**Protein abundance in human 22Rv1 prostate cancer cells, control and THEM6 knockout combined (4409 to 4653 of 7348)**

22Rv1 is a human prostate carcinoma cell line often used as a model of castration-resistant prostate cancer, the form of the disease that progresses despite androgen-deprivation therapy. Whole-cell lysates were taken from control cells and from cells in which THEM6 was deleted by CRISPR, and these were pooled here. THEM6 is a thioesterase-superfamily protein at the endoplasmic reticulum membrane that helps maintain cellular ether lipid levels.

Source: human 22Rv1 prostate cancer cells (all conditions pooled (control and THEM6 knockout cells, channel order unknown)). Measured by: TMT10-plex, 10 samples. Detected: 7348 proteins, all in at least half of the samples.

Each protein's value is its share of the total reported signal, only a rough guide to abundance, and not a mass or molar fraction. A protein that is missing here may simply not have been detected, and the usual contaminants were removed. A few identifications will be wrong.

Rank,Symbol,Accession,Description,Share (ppm)
4409,CDKN1B,P46527,Cyclin-dependent kinase inhibitor 1B,19
4410,VPS8,Q8N3P4,Vacuolar protein sorting-associated protein 8 homolog,19
4411,AGO2,Q9UKV8,Protein argonaute-2,19
4412,PAFAH2,Q99487,"Platelet-activating factor acetylhydrolase 2, cytoplasmic",19
4413,METTL16,Q86W50,RNA N(6)-adenosine-methyltransferase METTL16,19
4414,BRCA1,P38398,Breast cancer type 1 susceptibility protein,19
4415,IFT81,Q8WYA0,Intraflagellar transport protein 81 homolog,19
4416,LMBR1,Q8WVP7,Limb region 1 protein homolog,19
4417,BNIP3,Q12983,BCL2/adenovirus E1B 19 kDa protein-interacting protein 3,19
4418,ERCC6,Q03468,DNA excision repair protein ERCC-6,19
4419,APOL2,Q9BQE5,Apolipoprotein L2,19
4420,DCAKD,Q8WVC6,Dephospho-CoA kinase domain-containing protein,19
4421,MLF1,P58340,Myeloid leukemia factor 1,19
4422,CLPTM1L,Q96KA5,Lipid scramblase CLPTM1L,19
4423,BACC1,Q8IXM2,BPTF-associated chromatin complex component 1,19
4424,ANO6,Q4KMQ2,Anoctamin-6,19
4425,RHOU,Q7L0Q8,Rho-related GTP-binding protein RhoU,19
4426,NINL,Q9Y2I6,Ninein-like protein,19
4427,CSPP1,Q1MSJ5,Centrosome and spindle pole-associated protein 1,18
4428,GOLGA7,Q7Z5G4,Golgin subfamily A member 7,18
4429,LMNA,P02545,Prelamin-A/C,18
4430,DCP1A,Q9NPI6,mRNA-decapping enzyme 1A,18
4431,LLPH,Q9BRT6,Protein LLP homolog,18
4432,BLOC1S2,Q6QNY1,Biogenesis of lysosome-related organelles complex 1 subunit 2,18
4433,RP9,Q8TA86,Retinitis pigmentosa 9 protein,18
4434,ACBD7,Q8N6N7,Acyl-CoA-binding domain-containing protein 7,18
4435,AP3M1,Q9Y2T2,AP-3 complex subunit mu-1,18
4436,ALKBH6,Q3KRA9,Probable RNA/DNA demethylase ALKBH6,18
4437,VTI1A,Q96AJ9,Vesicle transport through interaction with t-SNAREs homolog 1A,18
4438,MAZ,P56270,Myc-associated zinc finger protein,18
4439,NFU1,Q9UMS0,"NFU1 iron-sulfur cluster scaffold homolog, mitochondrial",18
4440,SCAPER,Q9BY12,S phase cyclin A-associated protein in the endoplasmic reticulum,18
4441,DDHD2,O94830,Triacylglycerol hydrolase DDHD2,18
4442,FAM131B,Q86XD5,Protein FAM131B,18
4443,RAB43,Q86YS6,Ras-related protein Rab-43,18
4444,ARL6IP5,O75915,PRA1 family protein 3,18
4445,PCGF2,P35227,Polycomb group RING finger protein 2,18
4446,UGT8,Q16880,2-hydroxyacylsphingosine 1-beta-galactosyltransferase,18
4447,UBOX5,O94941,RING finger protein 37,18
4448,HJURP,Q8NCD3,Holliday junction recognition protein,18
4449,NOL12,Q9UGY1,Nucleolar protein 12,18
4450,CNST,Q6PJW8,Consortin,18
4451,SLC2A1,P11166,"Solute carrier family 2, facilitated glucose transporter member 1",18
4452,SLC25A24,Q6NUK1,Mitochondrial adenyl nucleotide antiporter SLC25A24,18
4453,SKA2,Q8WVK7,Spindle and kinetochore-associated protein 2,18
4454,TUT4,Q5TAX3,Terminal uridylyltransferase 4,18
4455,DDA1,Q9BW61,DET1- and DDB1-associated protein 1,18
4456,POLR1D,P0DPB5,"Protein POLR1D, isoform 2",18
4457,ACOT8,O14734,Acyl-coenzyme A thioesterase 8,18
4458,OPA3,Q9H6K4,Optic atrophy 3 protein,18
4459,DICER1,Q9UPY3,Endoribonuclease Dicer,18
4460,INTS9,Q9NV88,Integrator complex subunit 9,18
4461,HERC4,Q5GLZ8,Probable E3 ubiquitin-protein ligase HERC4,18
4462,PPP1R14B,Q96C90,Protein phosphatase 1 regulatory subunit 14B,18
4463,LPP,Q93052,Lipoma-preferred partner,18
4464,HERPUD1,Q15011,Homocysteine-responsive endoplasmic reticulum-resident ubiquitin-like domain member 1 protein,18
4465,S100A8,P05109,Protein S100-A8,18
4466,UBN1,Q9NPG3,Ubinuclein-1,18
4467,EXOC6B,Q9Y2D4,Exocyst complex component 6B,18
4468,TNFRSF18,Q9Y5U5,Tumor necrosis factor receptor superfamily member 18,18
4469,DHRS13,Q6UX07,Dehydrogenase/reductase SDR family member 13,18
4470,KIN,O60870,DNA/RNA-binding protein KIN17,18
4471,CHMP4C,Q96CF2,Charged multivesicular body protein 4c,18
4472,FRA10AC1,Q70Z53,Protein FRA10AC1,18
4473,ZBTB21,Q9ULJ3,Zinc finger and BTB domain-containing protein 21,18
4474,HPDL,Q96IR7,4-hydroxyphenylpyruvate dioxygenase-like protein,18
4475,PCYOX1,Q9UHG3,Prenylcysteine oxidase 1,18
4476,GPR89A/GPR89B,B7ZAQ6,Golgi pH regulator A,18
4477,WDR76,Q9H967,WD repeat-containing protein 76,18
4478,FAAH,O00519,Fatty-acid amide hydrolase 1,18
4479,GGT7,Q9UJ14,Glutathione hydrolase 7,18
4480,GTF2H1,P32780,General transcription factor IIH subunit 1,18
4481,CDKAL1,Q5VV42,Threonylcarbamoyladenosine tRNA methylthiotransferase,18
4482,MCRS1,Q96EZ8,Microspherule protein 1,18
4483,ORC1,Q13415,Origin recognition complex subunit 1,18
4484,GINS2,Q9Y248,DNA replication complex GINS protein PSF2,18
4485,TMEM106B,Q9NUM4,Transmembrane protein 106B,18
4486,PPT1,P50897,Palmitoyl-protein thioesterase 1,18
4487,PEX10,O60683,Peroxisome biogenesis factor 10,18
4488,H1-6,P22492,Histone H1t,18
4489,TBC1D4,O60343,TBC1 domain family member 4,18
4490,PPP6R1,Q9UPN7,Serine/threonine-protein phosphatase 6 regulatory subunit 1,18
4491,MYD88,Q99836,Myeloid differentiation primary response protein MyD88,18
4492,SEPHS2,Q99611,"Selenide, water dikinase 2",18
4493,CRYZL1,O95825,Quinone oxidoreductase-like protein 1,18
4494,HAGHL,Q6PII5,Hydroxyacylglutathione hydrolase-like protein,18
4495,SKIC3,Q6PGP7,Superkiller complex protein 3,18
4496,KIF20A,O95235,Kinesin-like protein KIF20A,18
4497,ARHGAP12,Q8IWW6,Rho GTPase-activating protein 12,18
4498,SENP1,Q9P0U3,Sentrin-specific protease 1,18
4499,ARHGAP27,Q6ZUM4,Rho GTPase-activating protein 27,18
4500,MAPK9,P45984,Mitogen-activated protein kinase 9,18
4501,HSD17B8,Q92506,(3R)-3-hydroxyacyl-CoA dehydrogenase,18
4502,COMMD3,Q9UBI1,COMM domain-containing protein 3,18
4503,RBL2,Q08999,Retinoblastoma-like protein 2,18
4504,DST,Q03001,Dystonin,18
4505,TMEM38B,Q9NVV0,Trimeric intracellular cation channel type B,18
4506,PDZD11,Q5EBL8,PDZ domain-containing protein 11,18
4507,LRRC45,Q96CN5,Leucine-rich repeat-containing protein 45,18
4508,TAOK2,Q9UL54,Serine/threonine-protein kinase TAO2,18
4509,NAT1,P18440,Arylamine N-acetyltransferase 1,18
4510,NOPCHAP1,Q8N5I9,NOP protein chaperone 1,18
4511,RBFOX2/RBFOX1,O43251,RNA binding protein fox-1 homolog 2,18
4512,INAFM2,P0DMQ5,Putative transmembrane protein INAFM2,18
4513,ZC3HC1,Q86WB0,Zinc finger C3HC-type protein 1,18
4514,GPATCH11,Q8N954,G patch domain-containing protein 11,18
4515,DAP,P51397,Death-associated protein 1,18
4516,RPF1,Q9H9Y2,Ribosome production factor 1,18
4517,CDK16,Q00536,Cyclin-dependent kinase 16,18
4518,HLCS,P50747,Biotin--protein ligase,18
4519,SIL1,Q9H173,Nucleotide exchange factor SIL1,18
4520,ZSWIM8,A7E2V4,Zinc finger SWIM domain-containing protein 8,17
4521,APC,P25054,Adenomatous polyposis coli protein,17
4522,SRA1,Q9HD15,Steroid receptor RNA activator 1,17
4523,TXNDC16,Q9P2K2,Thioredoxin domain-containing protein 16,17
4524,ATP6V1C2,Q8NEY4,V-type proton ATPase subunit C 2,17
4525,KCTD18,Q6PI47,BTB/POZ domain-containing protein KCTD18,17
4526,CIAO2A,Q9H5X1,Cytosolic iron-sulfur assembly component 2A,17
4527,DPH1,Q9BZG8,2-(3-amino-3-carboxypropyl)histidine synthase subunit 1,17
4528,GDE1,Q9NZC3,Glycerophosphodiester phosphodiesterase 1,17
4529,ICA1,Q05084,Islet cell autoantigen 1,17
4530,NSMCE2,Q96MF7,E3 SUMO-protein ligase NSE2,17
4531,KLF16,Q9BXK1,Krueppel-like factor 16,17
4532,MTX2,O75431,Metaxin-2,17
4533,XPO4,Q9C0E2,Exportin-4,17
4534,KLC4,Q9NSK0,Kinesin light chain 4,17
4535,POLR2M,P0CAP2,DNA-directed RNA polymerase II subunit GRINL1A,17
4536,KDM4B,O94953,Lysine-specific demethylase 4B,17
4537,PDXK,O00764,Pyridoxal kinase,17
4538,KAT2A,Q92830,Histone acetyltransferase KAT2A,17
4539,RPP40,O75818,Ribonuclease P protein subunit p40,17
4540,BCLAF3,A2AJT9,BCLAF1 and THRAP3 family member 3,17
4541,DHRS11,Q6UWP2,Dehydrogenase/reductase SDR family member 11,17
4542,PTEN,P60484,"Phosphatidylinositol 3,4,5-trisphosphate 3-phosphatase and dual-specificity protein phosphatase PTEN",17
4543,YEATS2,Q9ULM3,YEATS domain-containing protein 2,17
4544,FBXL6,Q8N531,F-box/LRR-repeat protein 6,17
4545,SRXN1,Q9BYN0,Sulfiredoxin-1,17
4546,SEPTIN3,Q9UH03,Neuronal-specific septin-3,17
4547,ZNF428,Q96B54,Zinc finger protein 428,17
4548,GABRA1,P14867,Gamma-aminobutyric acid receptor subunit alpha-1,17
4549,COX18,Q8N8Q8,"Cytochrome c oxidase assembly protein COX18, mitochondrial",17
4550,KDM5C,P41229,Lysine-specific demethylase 5C,17
4551,IQGAP2,Q13576,Ras GTPase-activating-like protein IQGAP2,17
4552,PPM1H,Q9ULR3,Protein phosphatase 1H,17
4553,LAMA5,O15230,Laminin subunit alpha-5,17
4554,GPC1,P35052,Glypican-1,17
4555,NPAT,Q14207,Protein NPAT,17
4556,TMEM263,Q8WUH6,Transmembrane protein 263,17
4557,SLAIN1,Q8ND83,SLAIN motif-containing protein 1,17
4558,DNAJC25,Q9H1X3,DnaJ homolog subfamily C member 25,17
4559,TRAPPC9,Q96Q05,Trafficking protein particle complex subunit 9,17
4560,CCDC127,Q96BQ5,Coiled-coil domain-containing protein 127,17
4561,EMG1,Q92979,Ribosomal RNA small subunit methyltransferase NEP1,17
4562,GPAM,Q9HCL2,"Glycerol-3-phosphate acyltransferase 1, mitochondrial",17
4563,EPN2,O95208,Epsin-2,17
4564,SCMH1/AMH/FKBP6,Q96GD3,Polycomb protein SCMH1,17
4565,SREK1,Q8WXA9,Splicing regulatory glutamine/lysine-rich protein 1,17
4566,ZFYVE1,Q9HBF4,Zinc finger FYVE domain-containing protein 1,17
4567,NCK2,O43639,Cytoplasmic protein NCK2,17
4568,TMEM192,Q8IY95,Transmembrane protein 192,17
4569,PI4K2B,Q8TCG2,Phosphatidylinositol 4-kinase type 2-beta,17
4570,LSM1,O15116,U6 snRNA-associated Sm-like protein LSm1,17
4571,MGAT2,Q10469,"Alpha-1,6-mannosyl-glycoprotein 2-beta-N-acetylglucosaminyltransferase",17
4572,MED8,Q96G25,Mediator of RNA polymerase II transcription subunit 8,17
4573,DENND4B,O75064,DENN domain-containing protein 4B,17
4574,WDR45B,Q5MNZ6,WD repeat domain phosphoinositide-interacting protein 3,17
4575,PAQR4,Q8N4S7,Progestin and adipoQ receptor family member 4,17
4576,ZNF24,P17028,Zinc finger protein 24,17
4577,EPC1,Q9H2F5,Enhancer of polycomb homolog 1,17
4578,ASTN2,O75129,Astrotactin-2,17
4579,ARRB1,P49407,Beta-arrestin-1,17
4580,SYBU,Q9NX95,Syntabulin,17
4581,EDRF1,Q3B7T1,Erythroid differentiation-related factor 1,17
4582,LENG1,Q96BZ8,Leukocyte receptor cluster member 1,17
4583,KIFC3,Q9BVG8,Kinesin-like protein KIFC3,17
4584,RABL2B/RABL2A,Q9UNT1,Rab-like protein 2B,17
4585,PRORP,O15091,Mitochondrial ribonuclease P catalytic subunit,17
4586,MNAT1,P51948,CDK-activating kinase assembly factor MAT1,17
4587,POLR3F,Q9H1D9,DNA-directed RNA polymerase III subunit RPC6,17
4588,ZFP36L1,Q07352,mRNA decay activator protein ZFP36L1,17
4589,RNF126,Q9BV68,E3 ubiquitin-protein ligase RNF126,17
4590,FOXA1,P55317,Hepatocyte nuclear factor 3-alpha,17
4591,MFSD10,Q14728,Major facilitator superfamily domain-containing protein 10,17
4592,MLX,Q9UH92,Max-like protein X,17
4593,PDRG1,Q9NUG6,p53 and DNA damage-regulated protein 1,17
4594,ELOVL1,Q9BW60,Very long chain fatty acid elongase 1,17
4595,DMXL2,Q8TDJ6,DmX-like protein 2,17
4596,STARD7,Q9NQZ5,"StAR-related lipid transfer protein 7, mitochondrial",17
4597,ACBD5,Q5T8D3,Acyl-CoA-binding domain-containing protein 5,17
4598,TMEM134,Q9H6X4,Transmembrane protein 134,17
4599,BAG4,O95429,BAG family molecular chaperone regulator 4,17
4600,SNAP91,O60641,Clathrin coat assembly protein AP180,17
4601,RANBP10,Q6VN20,Ran-binding protein 10,17
4602,MTCH1,Q9NZJ7,Mitochondrial carrier homolog 1,17
4603,HNRNPLL,Q8WVV9,Heterogeneous nuclear ribonucleoprotein L-like,17
4604,TIMM8A,O60220,Mitochondrial import inner membrane translocase subunit Tim8 A,17
4605,GSE1,Q14687,Genetic suppressor element 1,17
4606,PRKAR2B,P31323,cAMP-dependent protein kinase type II-beta regulatory subunit,17
4607,DNLZ,Q5SXM8,DNL-type zinc finger protein,17
4608,TRAPPC10,P48553,Trafficking protein particle complex subunit 10,17
4609,TOR1A,O14656,Torsin-1A,17
4610,FAM107B,Q9H098,Protein FAM107B,17
4611,ING4,Q9UNL4,Inhibitor of growth protein 4,17
4612,CNOT11,Q9UKZ1,CCR4-NOT transcription complex subunit 11,17
4613,ESYT2,A0FGR8,Extended synaptotagmin-2,17
4614,BAK1,Q16611,Bcl-2 homologous antagonist/killer,17
4615,UXS1,Q8NBZ7,UDP-glucuronic acid decarboxylase 1,17
4616,SRSF12,Q8WXF0,Serine/arginine-rich splicing factor 12,17
4617,PUS3,Q9BZE2,tRNA pseudouridine(38/39) synthase,17
4618,TRAPPC4,Q9Y296,Trafficking protein particle complex subunit 4,17
4619,TRMT10A,Q8TBZ6,tRNA methyltransferase 10 homolog A,17
4620,ASRGL1,Q7L266,Isoaspartyl peptidase/L-asparaginase,17
4621,SNX7,Q9UNH6,Sorting nexin-7,17
4622,MELK,Q14680,Maternal embryonic leucine zipper kinase,17
4623,TARBP2,Q15633,RISC-loading complex subunit TARBP2,16
4624,MIB1,Q86YT6,E3 ubiquitin-protein ligase MIB1,16
4625,KLHL7,Q8IXQ5,Kelch-like protein 7,16
4626,ACE,P12821,Angiotensin-converting enzyme,16
4627,SNTB2,Q13425,Beta-2-syntrophin,16
4628,STARD3NL,O95772,STARD3 N-terminal-like protein,16
4629,RNF10,Q8N5U6,E3 ubiquitin-protein ligase RNF10,16
4630,TBC1D22A,Q8WUA7,TBC1 domain family member 22A,16
4631,EED,O75530,Polycomb protein EED,16
4632,RAB39B,Q96DA2,Ras-related protein Rab-39B,16
4633,SF3B5,Q9BWJ5,Splicing factor 3B subunit 5,16
4634,TMEM63B,Q5T3F8,Mechanosensitive cation channel TMEM63B,16
4635,HPS3,Q969F9,BLOC-2 complex member HPS3,16
4636,CCDC77,Q9BR77,Coiled-coil domain-containing protein 77,16
4637,ANKRD13A,Q8IZ07,Ankyrin repeat domain-containing protein 13A,16
4638,RPTOR,Q8N122,Regulatory-associated protein of mTOR,16
4639,MTMR6,Q9Y217,"Phosphatidylinositol-3,5-bisphosphate 3-phosphatase MTMR6",16
4640,STXBP1,P61764,Syntaxin-binding protein 1,16
4641,ACOT13,Q9NPJ3,Acyl-coenzyme A thioesterase 13,16
4642,MAPDA,Q6DHV7,N6-Methyl-AMP deaminase,16
4643,ORC6,Q9Y5N6,Origin recognition complex subunit 6,16
4644,SNUPN,O95149,Snurportin-1,16
4645,SENP3,Q9H4L4,Sentrin-specific protease 3,16
4646,PEG10,Q86TG7,Retrotransposon-derived protein PEG10,16
4647,ZNF518A,Q6AHZ1,Zinc finger protein 518A,16
4648,SNX15,Q9NRS6,Sorting nexin-15,16
4649,PTS,Q03393,6-pyruvoyl tetrahydrobiopterin synthase,16
4650,CCDC14,Q49A88,Coiled-coil domain-containing protein 14,16
4651,STEEP1,Q9H5V9,STING ER exit protein,16
4652,LIG1,P18858,DNA ligase 1,16
4653,COMTD1,Q86VU5,Catechol O-methyltransferase domain-containing protein 1,16